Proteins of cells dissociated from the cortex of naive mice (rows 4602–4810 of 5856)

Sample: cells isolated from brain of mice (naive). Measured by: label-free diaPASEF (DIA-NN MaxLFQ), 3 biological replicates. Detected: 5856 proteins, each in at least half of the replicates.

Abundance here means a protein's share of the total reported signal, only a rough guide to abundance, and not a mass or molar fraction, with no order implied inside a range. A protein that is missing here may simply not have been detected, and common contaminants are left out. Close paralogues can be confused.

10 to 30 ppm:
• Aass
• Abca5
• Abca7
• Abcc4
• Abl2
• Actl6a
• Adcy3
• Aftph
• Ago3/Ago2/Ago1
• Als2
• Amacr
• Armc6
• Aup1
• B3glct
• B4galt1
• B4galt5
• Bag4
• Bckdhb
• Bhmt
• Brcc3
• Bscl2
• Ca10
• Ca11
• Cdc16
• Cdc5l
• Chchd10
• Clec16a
• Clmp
• Clptm1l
• Cmc2
• Cnot9
• Cntn3
• Col18a1
• Coq3
• Cox15
• Cpsf2
• Crip1
• Csad
• Csnk1e
• Ctso
• Cyth3
• Dennd1a
• Derl1
• Dhx30
• Dkk3
• Dpp7
• Edf1
• Eif3m
• Ell
• Epg5
• Fam120c
• Fam13c
• Fam171a1
• Fam185a
• Fbxo22
• Fdx1
• Fez1
• G3bp1
• Gabra5
• Garnl3
• Gbf1
• Gcc2
• Gdpd5
• Ggt1
• Glrx2
• Golga3
• Grik3
• Grm4
• Haghl
• Hcls1
• Hikeshi
• Hip1
• Hm13
• Hopx
• Hspa14
• Hypk
• Igsf3
• Iqcb1
• Jak1
• Jcad
• Kazn
• Kbtbd2
• Kctd4
• Kif3c/Kif3b
• Kpna1
• Lims1
• Lingo2
• Lmf2
• Lrrc8c
• Lrrc8d
• Lypd6
• Lztfl1
• Map3k9
• Map9
• Mapk8
• Mdn1
• Metap2
• Mfge8
• Mfn1
• Miga1
• Miga2
• Mlst8
• Morn4
• Mrpl16
• Mrpl38
• Mrps26
• Msi2
• Mstn
• Mtatp6
• Mtmr6
• Mturn
• Naa50
• Nol9
• Nucb2
• Nup58
• Os9
• Osbp2
• Otud6b
• Otulin
• Oxnad1
• P4ha1
• Pacs2
• Palmd
• Pdzd11
• Phactr3
• Phka2
• Pigt
• Pik3cb
• Pip4p2
• Ppm1b
• Ppp1r16b
• Ppp2r5b
• Prkag3
• Prpf40a
• Psen1
• Ptn
• Q8K207 Uncharacterized protein C1orf21 homolog
• Q9CYS6 Uncharacterized protein C2orf72 homolog
• Rab3ip
• Ranbp10
• Rapgef1
• Rbsn
• Reep1
• Rgs18
• Rhof
• Ric1
• Rimoc1
• Rmc1
• Rnf7
• Rnmt
• Rpap3
• Rps6ka3
• RtcA
• Rusf1
• S100a4
• Sdcbp
• Serac1
• Sh3rf1
• Slc20a2
• Slc25a14
• Slc5a7
• Smyd5
• Snf8
• Snrpb2
• Snrpg
• Spart
• Spata45
• Spry2
• Stk38l
• Stom
• Stx17
• Tamalin
• Tbc1d10a
• Tbc1d22a
• Tbc1d9b
• Tbl1xr1
• Tfb2m
• Tgfbrap1
• Tgoln1
• Tha1
• Tial1
• Timm21
• Timmdc1
• Tmem143
• Tmem47
• Tmem68
• Tor1a
• Trappc13
• Trhde
• Tsc1
• Ttyh2
• Tyro3
• Uap1
• Ube3b
• Ubr3
• Urb2
• Usp25
• Usp32
• Vps28
• Vps39
• Vps8
• Wdcp
• Wdr81
• Xpo6
• Xpot
• Yod1
• Znf207
• Znf638
• Zyg11b